**Oryza sativa Os06g0730800, Os06g0730800 protein [B9FR11]**

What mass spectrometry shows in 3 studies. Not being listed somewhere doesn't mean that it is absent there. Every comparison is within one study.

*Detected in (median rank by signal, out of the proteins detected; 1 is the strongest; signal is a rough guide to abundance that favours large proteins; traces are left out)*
* cultured cells  #1100 of 1900 (1 study)
* seedling  #2900 of 4200 (1 study)
* leaf  #4100 of 7500 (1 study)